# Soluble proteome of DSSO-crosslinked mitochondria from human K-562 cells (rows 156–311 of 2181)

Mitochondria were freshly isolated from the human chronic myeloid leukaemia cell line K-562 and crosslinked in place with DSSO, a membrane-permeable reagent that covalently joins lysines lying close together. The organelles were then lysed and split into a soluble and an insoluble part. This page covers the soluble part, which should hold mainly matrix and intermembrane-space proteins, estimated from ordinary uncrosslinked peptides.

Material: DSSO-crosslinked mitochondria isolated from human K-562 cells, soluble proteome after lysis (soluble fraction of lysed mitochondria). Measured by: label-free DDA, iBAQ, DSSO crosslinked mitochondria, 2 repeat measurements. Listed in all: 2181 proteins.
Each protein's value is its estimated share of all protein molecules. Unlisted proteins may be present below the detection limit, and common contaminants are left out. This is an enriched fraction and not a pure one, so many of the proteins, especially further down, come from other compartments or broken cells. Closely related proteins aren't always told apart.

  AK4; 940 ppm
  DAP3; 930 ppm
  ECI1; 930 ppm
  MRPS7; 930 ppm
  TIMM44; 930 ppm
  ATP5F1D; 920 ppm
  ME2; 920 ppm
  LYRM4; 900 ppm
  RAB11B; 900 ppm
  RPL12; 900 ppm
  RPL4; 900 ppm
  DPM1; 890 ppm
  MRPS2; 890 ppm
  CTSD; 870 ppm
  GSTK1; 870 ppm
  CALM3/CALM2/CALM1; 860 ppm
  PGRMC1; 860 ppm
  IARS2; 830 ppm
  RPL19; 830 ppm
  MRPS34; 830 ppm
  RPL35; 830 ppm
  RPL13A; 820 ppm
  RPL26/RPL26L1; 820 ppm
  SUCLG1; 810 ppm
  CFL1; 810 ppm
  RPL7; 810 ppm
  SDHA; 800 ppm
  CTSC; 800 ppm
  RPL15; 800 ppm
  UQCRC2; 790 ppm
  UQCRB; 790 ppm
  MRPL43; 790 ppm
  SLC25A1; 780 ppm
  MRPS5; 780 ppm
  RPL5; 770 ppm
  ERO1A; 770 ppm
  PRDX1; 770 ppm
  MRPS25; 770 ppm
  RPL24; 760 ppm
  MSN; 760 ppm
  HIBADH; 760 ppm
  IDH3B; 760 ppm
  MRPS27; 760 ppm
  MTHFD2; 760 ppm
  ATP5PB; 760 ppm
  MRPL1; 760 ppm
  RPL23A; 750 ppm
  ATP5MF; 750 ppm
  SPCS2; 750 ppm
  RPL3; 750 ppm
  RHOG; 740 ppm
  SUCLG2; 740 ppm
  RPL14; 740 ppm
  RIDA; 730 ppm
  MCCC2; 720 ppm
  PARK7; 710 ppm
  MRPS18B; 710 ppm
  TOMM40; 710 ppm
  RPL27; 710 ppm
  RPN1; 700 ppm
  RAB1A; 700 ppm
  ALDH18A1; 690 ppm
  UQCRC1; 690 ppm
  EPB41; 690 ppm
  VAPA; 690 ppm
  RPL27A; 680 ppm
  GRSF1; 680 ppm
  LAP3; 680 ppm
  ATP5PF; 670 ppm
  GCDH; 670 ppm
  H2AZ2/H2AZ1; 660 ppm
  DCXR; 660 ppm
  AIFM1; 660 ppm
  TXNRD2; 650 ppm
  H3-3A; 640 ppm
  EPB41L2; 630 ppm
  MRPL52; 630 ppm
  RALB; 630 ppm
  MRPS33; 630 ppm
  MRPL18; 620 ppm
  MRPL47; 620 ppm
  MRPL20; 620 ppm
  SDHB; 610 ppm
  LRPAP1; 610 ppm
  RPL10A; 600 ppm
  ATP1A1; 600 ppm
  PPT1; 600 ppm
  RAB27A; 600 ppm
  SUCLA2; 600 ppm
  DDOST; 600 ppm
  MRPS22; 590 ppm
  CHCHD2/CHCHD2P9; 590 ppm
  GFM1; 590 ppm
  RAC1; 580 ppm
  SUMF2; 580 ppm
  ACSM3; 580 ppm
  ATAD3A; 570 ppm
  UQCRFS1/UQCRFS1P1; 570 ppm
  TBRG4; 570 ppm
  MTHFD1L; 570 ppm
  TIMM13; 560 ppm
  COASY; 560 ppm
  TSFM; 560 ppm
  IDH3G; 560 ppm
  LMAN1; 550 ppm
  NDUFA4; 550 ppm
  CTSH; 540 ppm
  ATP2A2; 540 ppm
  ALDH2; 540 ppm
  TOMM20; 530 ppm
  NDUFV2; 530 ppm
  RPLP0/RPLP0P6; 520 ppm
  MRPS21; 520 ppm
  RPS18; 520 ppm
  GLS; 520 ppm
  LDHA; 520 ppm
  SNAP29; 520 ppm
  OGDH; 520 ppm
  RPL8; 510 ppm
  ACADVL; 510 ppm
  MRPS16; 510 ppm
  RPL11; 510 ppm
  GATD3; 510 ppm
  MRPL13; 500 ppm
  NDUFAF2; 500 ppm
  ACSL3; 500 ppm
  P4HA1; 500 ppm
  TFRC; 500 ppm
  MRPS31; 490 ppm
  PDHX; 490 ppm
  ALDOA; 490 ppm
  RPL31; 490 ppm
  TUBB; 490 ppm
  MT-ATP6; 490 ppm
  NDUFA5; 490 ppm
  RAB5C; 480 ppm
  MRPS15; 480 ppm
  MRPL14; 480 ppm
  NFU1; 480 ppm
  MANF; 480 ppm
  BSG; 480 ppm
  H3-7; 470 ppm
  RPS26/RPS26P11; 470 ppm
  POLDIP2; 460 ppm
  CD59; 460 ppm
  HIBCH; 460 ppm
  RPS25; 460 ppm
  FDXR; 460 ppm
  RPS16; 460 ppm
  MRPS10; 460 ppm
  ATP5MK; 450 ppm
  TXN; 450 ppm
  PCMT1; 450 ppm
  GLUD2; 440 ppm
  FECH; 440 ppm
  NDUFB4; 440 ppm